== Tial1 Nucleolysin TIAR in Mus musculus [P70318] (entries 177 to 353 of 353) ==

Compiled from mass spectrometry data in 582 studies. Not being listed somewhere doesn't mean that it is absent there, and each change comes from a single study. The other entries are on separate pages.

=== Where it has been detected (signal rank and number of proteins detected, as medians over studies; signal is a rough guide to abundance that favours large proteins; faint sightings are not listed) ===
- heart: rank 2000 of 4500 (14 studies, middle half 1900 to 2500)
- mini-oocytes: rank 2300 of 6000 (1 study)
- bEnd.3 cells: rank 2200 of 5300 (2 studies, 1300 to 3000)
- full-grown oocytes: rank 1800 of 3800 (2 studies, 1600 to 2100)
- splenic red pulp macrophages: rank 2400 of 6400 (1 study)
- peritoneal exudate cells: rank 2100 of 4700 (1 study)
- oocytes and preimplantation embryos: rank 1500 of 2600 (1 study)
- spermatocytes: rank 2500 of 7000 (1 study)
- calvarial osteoblasts: rank 2100 of 4800 (1 study)
- quadriceps muscle: rank 2100 of 4700 (2 studies, 1700 to 2500)
- lens: rank 1700 of 3100 (2 studies, 1600 to 1800)
- visceral adipose tissue: rank 2400 of 6300 (2 studies, 1600 to 3200)
- cecal submucosal edema: rank 1400 of 2100 (1 study)
- glomerulus: rank 2000 of 4100 (4 studies, 1200 to 2900)
- skeletal muscle: rank 2000 of 4200 (6 studies, 840 to 2800)
- intestinal organoids: rank 2100 of 4600 (3 studies, 1800 to 2400)
- KP-1 cells: rank 1900 of 3600 (1 study)
- CT26 cells: rank 1400 of 2100 (1 study)
- lineage-negative bone marrow cells: rank 2000 of 4000 (1 study)
- Hoxb8-FL cells: rank 1600 of 2600 (1 study)
- activated CD4+ T cells: rank 2100 of 4600 (2 studies, 1600 to 2600)
- forepaw: rank 1800 of 3500 (1 study)
- liver: rank 2300 of 5300 (63 studies, middle half 2000 to 2600)
- iKras PDAC cells: rank 2300 of 5100 (1 study)
- brain endothelial cells: rank 2100 of 4300 (5 studies, 1100 to 2200)
- kidney: rank 2400 of 5700 (19 studies, middle half 2000 to 2900)
- ML-1 cells: rank 2700 of 7000 (1 study)
- MII oocytes: rank 2300 of 5200 (2 studies, 1700 to 3000)
- brain: rank 2400 of 5600 (33 studies, middle half 2000 to 2900)
- gastrocnemius muscle: rank 2200 of 4700 (2 studies, 1800 to 2600)
- B16-F10 cells: rank 2800 of 7400 (1 study)
- Neuro-2a cells: rank 2300 of 5200 (2 studies, 1900 to 2800)
- mIMCD-3 cells: rank 2300 of 5100 (2 studies, 1600 to 3000)
- mesangial cells: rank 1900 of 3500 (1 study)
- calvaria: rank 2200 of 4600 (1 study)
- frontal cortex: rank 2400 of 5400 (2 studies, 2000 to 2800)
- colon: rank 2200 of 4400 (8 studies, middle half 2000 to 2500)
- glomerular endothelial cells: rank 2100 of 4000 (1 study)
- reprogrammed hepatocytes: rank 2000 of 3800 (1 study)
- KPK cells: rank 2000 of 3700 (1 study)
- proximal colon: rank 2500 of 5900 (1 study)
- cortical cultures (Mus musculus with Human alphaherpesvirus 1): rank 2100 of 4100 (1 study)
- fetal liver HSPCs: rank 2000 of 3800 (1 study)
- colon epithelium (Mus musculus with Citrobacter rodentium): rank 2600 of 6300 (1 study)
- prefrontal cortex: rank 2500 of 5700 (2 studies)
- right ventricle: rank 2300 of 4900 (3 studies, 1600 to 2800)
- colon epithelial cells: rank 2700 of 6800 (3 studies, 2100 to 4200)
- 3T3-L1 adipocytes: rank 1800 of 3000 (1 study)
- ileum: rank 2600 of 6100 (1 study)
- heart left ventricle: rank 2400 of 5100 (2 studies, 2200 to 2600)
- small intestine epithelium: rank 2200 of 4200 (2 studies, 2100 to 2300)
- hippocampus: rank 2400 of 5200 (25 studies, middle half 2100 to 2700)
- muscle-tendon junction: rank 2000 of 3400 (1 study)
- late 1-cell embryo: rank 2400 of 5200 (2 studies, 1900 to 2900)
- Hoxb8-derived neutrophils: rank 2100 of 3900 (1 study)
- cortical cultures: rank 2200 of 4200 (1 study)
- subcutaneous adipose tissue: rank 2700 of 6200 (2 studies, 2000 to 3300)
- thalamus: rank 3200 of 8800 (1 study)
- cerebral cortex: rank 2600 of 5600 (12 studies, middle half 1900 to 2700)
- distal colon: rank 2700 of 6000 (1 study)
- MPC3 cells: rank 1700 of 2500 (1 study)
- hematopoietic progenitor cells: rank 2800 of 6600 (1 study)
- adipose tissue: rank 2800 of 6500 (1 study)
- synovial fluid cells: rank 2000 of 3100 (1 study)
- left ventricle: rank 2500 of 4900 (4 studies, 1500 to 2800)
- aorta: rank 2500 of 4800 (1 study)
- subcutaneous white adipose tissue: rank 2800 of 6100 (3 studies, 2400 to 3100)
- corpus callosum: rank 2600 of 5100 (2 studies, 2200 to 2900)
- peripheral nerve: rank 2000 of 2900 (1 study)
- gonadal white adipocytes: rank 3200 of 7600 (1 study)
- epididymal white adipose tissue: rank 2800 of 6200 (3 studies, 2800 to 3900)
- brown adipose tissue: rank 2700 of 5600 (6 studies, 2000 to 3400)
- soleus muscle: rank 2600 of 5000 (3 studies, 2500 to 3200)
- liver-recruited macrophages: rank 2500 of 4600 (1 study)
- spinal cord: rank 2200 of 3500 (3 studies, 1900 to 3300)
- bone marrow inflammatory monocytes: rank 3000 of 6700 (1 study)
- brainstem: rank 2600 of 5000 (2 studies, 2100 to 3200)
- tibialis anterior muscle: rank 2100 of 3000 (1 study)
- alveolar macrophages: rank 2400 of 4000 (1 study)
- diaphragm: rank 3000 of 6100 (1 study)
- colon (Mus musculus with Citrobacter rodentium): rank 2700 of 4700 (1 study)
- cortical neurons (Mus musculus with West Nile virus): rank 2700 of 4800 (1 study)
- osteoclasts: rank 2300 of 3400 (1 study)
- cecum: rank 2600 of 4200 (1 study)
- tendon: rank 2400 of 3600 (1 study)
- induced regulatory T cells: rank 2400 of 3800 (1 study)
- sciatic nerve: rank 3200 of 6400 (5 studies, 2000 to 4300)
- cortico-hippocampal neurons: rank 2500 of 3800 (1 study)
- cardiomyocytes: rank 3100 of 5800 (2 studies, 2900 to 3300)
- cortex: rank 3000 of 5400 (2 studies, 2100 to 3900)
- NSC-34 cells: rank 3300 of 6300 (1 study)
- circle of Willis: rank 2600 of 4000 (1 study)
- gastric epithelial cells: rank 2800 of 4400 (1 study)
- E0771 cells: rank 3500 of 6000 (1 study)
- N9 microglia: rank 4100 of 6300 (1 study)
- cortical astrocytes: rank 4100 of 6500 (1 study)

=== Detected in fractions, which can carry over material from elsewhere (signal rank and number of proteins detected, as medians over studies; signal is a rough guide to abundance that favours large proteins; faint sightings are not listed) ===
- iKras PDAC cells, RNA-bound proteins (OOPS interface): rank 88 of 2200 (1 study)
- liver, nucleus: rank 320 of 2800 (1 study)
- pachytene/diplotene/diakinesis spermatocytes, chromatin: rank 350 of 2000 (1 study)
- brain, nucleus: rank 450 of 3100 (1 study)
- liver, extracellular matrix: rank 440 of 2800 (1 study)
- embryonic stem cells, chromatin: rank 540 of 3500 (5 studies, 410 to 970)
- embryonic stem cells, nuclear extract: rank 590 of 3200 (2 studies, 590 to 600)
- C2C12 cells, nucleus: rank 820 of 5800 (1 study)
- dental epithelium, nucleus: rank 520 of 2000 (1 study)
- bone marrow, membranes: rank 1100 of 8500 (1 study)
- J774 macrophages, light membranes: rank 680 of 3100 (1 study)
- retina, membranes: rank 820 of 4200 (1 study)
- embryonic stem cells, nucleus: rank 890 of 4900 (2 studies, 800 to 980)
- stem cells, chromatin: rank 890 of 4300 (1 study)
- liver, nuclear extract: rank 1100 of 6500 (1 study)
- kidney, nuclear extract: rank 1200 of 7200 (1 study)
- pluripotent stem cells, chromatin: rank 1200 of 5600 (1 study)
- retina outer nuclear layer, outer nuclear layer: rank 880 of 3200 (1 study)
- early differentiated embryonic stem cells, chromatin: rank 1200 of 4200 (1 study)
- bone marrow, cytoplasm: rank 1600 of 7300 (1 study)
- mesothelial cells, membranes: rank 1500 of 6000 (1 study)
- heart left ventricle, soluble fraction: rank 1400 of 5500 (1 study)
- gonadal white adipocytes, culture medium: rank 1600 of 6900 (1 study)
- brain microvessels, microvascular fragments: rank 1900 of 9100 (1 study)
- lung, nuclear extract: rank 1700 of 7400 (1 study)
- C2C12 cells, cytoplasm: rank 1800 of 6900 (1 study)
- cerebral cortex, cytosol: rank 2400 of 8200 (1 study)

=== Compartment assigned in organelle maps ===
- nucleus, non-chromatin: E14TG2a cells
- cytosol: RAW264.7 cells
- nucleus: liver

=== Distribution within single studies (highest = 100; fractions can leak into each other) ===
- thymus 100, spleen 79, kidney 29, lung 26
- blastocyst 100, MII oocytes 57, morula 52, late 1-cell embryo 45, down to 4-cell embryo 24
- liver nucleus 100, brain nucleus 79, brain pericentric heterochromatin 5, liver pericentric heterochromatin 3
- microglia 100, cultured microglia 35, BV-2 cells 33
- paw skin 100, dorsal root ganglion 81, dorsal spinal cord 77, sciatic nerve 30
- fractions of neural stem cells: nucleus 100, whole 37, cytosol 27
- fractions of 4T1 cells: 2800 g pellet 100, large extracellular vesicles 96, small extracellular vesicles 63, blebbisomes 43, down to motile vesicles 15

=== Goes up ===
- mouse oocytes and preimplantation embryos; 8-cell embryo vs 4-cell embryo: 1.5-fold (n=3)
- secreted proteins in concentrated culture supernatant of mouse 9091 pancreatic cancer cells; trametinib plus nintedanib (3 days) vs untreated: 8.8-fold (n=3)
- secreted proteins in concentrated culture supernatant of mouse 9091 pancreatic cancer cells; trametinib plus nintedanib (7 days) vs untreated: 7-fold (n=3)
- SILAC heavy-labelled mouse MIN6 insulinoma cells; lean-mouse adipocyte EVs (ultracentrifugation) vs vehicle: 1.7-fold (n=4)
- SILAC heavy-labelled mouse MIN6 insulinoma cells; obese-mouse adipocyte EVs (ultracentrifugation) vs vehicle: 1.6-fold (n=4)

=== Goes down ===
- EpCAM+ colonic epithelial cells sorted from distal colon of C57BL/6 mice; wild-type C. rodentium-attached cells (6 dpi) vs uninfected: 1.5-fold (n=3)
- EpCAM+ colonic epithelial cells sorted from distal colon of C57BL/6 mice; CRM12 C. rodentium-attached cells (6 dpi) vs uninfected: 1.7-fold (n=3)
- EpCAM+ colonic epithelial cells sorted from distal colon of C57BL/6 mice; C. rodentium-attached vs non-attached cells, CRM12 infection at 6 dpi: 1.4-fold (n=3)
- neutrophils differentiated from mouse Hoxb8 cells for 4 days vs mouse Hoxb8 cell-derived progenitors, before differentiation; day 4 neutrophils vs day 0 progenitors, control cells: 1.9-fold (n=3)
- mini-gut organoids grown from mouse Lgr5+ intestinal stem cells in Matrigel; differentiated enterocyte-like state (Wnt inhibition with IWP-2) vs crypt-like state (Wnt stimulation with CHIR99021): 1.6-fold (n=3)
- mini-gut organoids grown in Matrigel from mouse Lgr5+ intestinal stem cells; differentiated (Wnt inhibition, IWP-2) vs crypt-like (Wnt stimulation, CHIR99021): 1.6-fold (n=3)
- kidney of C57BL/6J mice; 4 weeks vs 1 week of age: 1.6-fold (n=10)

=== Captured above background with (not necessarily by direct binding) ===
- RNA-bound peptides from brain cells of 12-week-old wild-type and R6/2 Huntington's disease model mice; UV cross-linked vs non-cross-linked, wild type: 82-fold (n=5)
- RNA-bound peptides from brain cells of 12-week-old wild-type and R6/2 Huntington's disease model mice; UV cross-linked vs non-cross-linked, R6/2 model: 120-fold (n=5)
- biotin-phenol proximity-labeled streptavidin pull-downs from AAV-infected primary mouse cortical neurons; APEX2-CDK3 proximity labeling vs control AAV: 4.1-fold (n=3)
- EU-RNA click-chemistry pull-downs from mouse embryonic stem cells; EU-labelled vs no-EU control, 0 h of NANOG degradation: 40-fold (n=3)
- EU-RNA click-chemistry pull-downs from mouse embryonic stem cells; EU-labelled vs no-EU control, 2 h of NANOG degradation: 32-fold (n=3)
- EU-RNA click-chemistry pull-downs from mouse embryonic stem cells; EU-labelled vs no-EU control, 6 h of NANOG degradation: 85-fold (n=3)
- chromatin immunoprecipitates from formaldehyde-crosslinked lung of C57BL/6N mice; CLOCK pull-down vs IgG control, ZT4: 3.7-fold (n=3)
- chromatin immunoprecipitates from formaldehyde-crosslinked lung of C57BL/6N mice; CLOCK pull-down vs IgG control, ZT7: 3.3-fold (n=3)
- oligo-dT pull-downs of mRNA-bound proteins from mouse mIMCD-3 cells; UV-crosslinked vs non-crosslinked oligo-dT pull-down, normoxia: 2.9-fold (n=4)
- oligo-dT pull-downs of mRNA-bound proteins from mouse mIMCD-3 cells; UV-crosslinked vs non-crosslinked oligo-dT pull-down, hypoxia: 4.1-fold (n=3)
- RNA pull-downs from mouse MIN6 insulinoma cells; 5'tRF-Glu(CTC) mimic pull-down vs scrambled RNA pull-down: 3.8-fold (n=4)
- co-immunoprecipitations from mouse N2A cells expressing HA-tagged human SFPQ variants or empty vector; wild-type SFPQ pull-down vs empty vector: 4-fold (n=4)
- co-immunoprecipitations from mouse N2A cells expressing HA-tagged human SFPQ variants or empty vector; altSFPQ pull-down vs empty vector: 4.4-fold (n=4)
- co-immunoprecipitations from mouse N2A cells expressing HA-tagged human SFPQ variants or empty vector; NLS-truncated SFPQ pull-down vs empty vector: 4.1-fold (n=4)
- co-immunoprecipitations from mouse N2A cells expressing HA-tagged human SFPQ variants or empty vector; wild-type SFPQ pull-down vs empty vector, both under oxidative stress: 3.8-fold (n=4); this study has 2 more such comparisons
- streptavidin pull-downs of APEX2-biotinylated proteins from the substantia nigra pars compacta of adult mice with Anxa1-Cre-targeted dopamine neurons; Anxa1-Cre APEX2 pull-down vs Cre-negative control, Lrrk2 G2019S vehicle: quantified only in G2019S vehicle (n=3)
- streptavidin pull-downs from ventral midbrain of adult mice with APEX2 expressed in dopaminergic neurons; APEX2 labeling vs APEX2-negative control: quantified only in VM APEX2 (n=4)

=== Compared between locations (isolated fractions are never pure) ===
- extracellular vesicles from mouse 4T1 breast cancer cells; MoVes vs small EVs: 3.7-fold lower (n=3)
- extracellular vesicles from mouse 4T1 breast cancer cells; MoVes vs large EVs: 7.4-fold lower (n=3)
- Mus musculus brain; pericentric heterochromatin vs whole nuclei, brain: 15-fold lower (n=3)
- Mus musculus; GFP-positive interneurons vs GFP-negative cells, both from sham mice: 1.5-fold higher (n=6)
- fractions of E14 mouse embryonic stem cells; nuclear extract vs cytosolic fraction: 3.7-fold higher (n=2)
- Mus musculus liver; pericentric heterochromatin vs whole nuclei, liver: 26-fold lower (n=3)
- Mus musculus; liver vs brain: 1.5-fold higher (n=2)
- Mus musculus nuclear extract; lung vs liver, ZT7: 2-fold lower (n=3)
- mouse neural stem cells; nucleus vs whole cell input: 2.7-fold higher (n=4)
- mouse neural stem cells; nucleus vs cytosol: 3.6-fold higher (n=4)
- Mus musculus; outer nuclear layer vs photoreceptor segments, in control mice: 5.5-fold higher (n=6)
- Mus musculus T-cell blasts; TIS vs parental cell lysate: 30-fold lower (n=3)
- Mus musculus T-cell blasts; exosomes vs parental cell lysate: 3.6-fold lower (n=3)
- Mus musculus T-cell blasts; TIS vs parental cell lysate: 5.9-fold lower (n=3)
- Mus musculus T-cell blasts; exosomes vs parental cell lysate: 2.8-fold lower (n=3)